ysdB – Sigma-w pathway protein YsdB in Bacillus subtilis

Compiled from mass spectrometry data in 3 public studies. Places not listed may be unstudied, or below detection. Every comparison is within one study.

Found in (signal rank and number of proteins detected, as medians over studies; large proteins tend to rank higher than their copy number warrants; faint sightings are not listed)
- pellicle biofilm  #1300 of 2500 (1 study)

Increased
- 3% ethanol (60 min) vs untreated, in Bacillus subtilis PY79 wild-type cells: 2× (n=3)
- 3% ethanol (60 min) vs untreated, in stressosome deletion strain, in Bacillus subtilis PY79 cells with clean deletion of rsbRA-rsbS and all other stressosome components: 1.8× (n=3)
- 3% ethanol (60 min) vs untreated, in rsbRA/rsbS stop-codon strain, in Bacillus subtilis PY79 cells with stop codons in rsbRA and rsbS and deletion of other stressosome components: 1.8× (n=3)
- transition phase vs late exponential phase, wild type, in Bacillus subtilis 168 cells grown in LB: 1.9× (n=4)
- transition phase vs late exponential phase, (p)ppGpp0 mutant, in Bacillus subtilis 168 cells grown in LB: 1.6× (n=4)
- 20 h vs 8 h of biofilm growth, in pellicle biofilm of Bacillus subtilis NCIB 3610: 1.6× (n=3)